Chaetomium thermophilum Putative heat shock protein (CTHT_0055270) [G0SBY8]

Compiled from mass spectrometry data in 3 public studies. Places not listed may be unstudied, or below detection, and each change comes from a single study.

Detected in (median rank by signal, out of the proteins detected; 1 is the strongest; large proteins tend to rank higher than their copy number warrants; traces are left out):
mycelium | no. 27 of 3700 (1 study)
cultured cells | no. 340 of 5000 (1 study)

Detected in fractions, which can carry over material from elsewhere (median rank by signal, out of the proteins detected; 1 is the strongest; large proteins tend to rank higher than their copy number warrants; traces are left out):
cultured cells, high-molecular-weight SEC fractions | no. 100 of 3000 (1 study)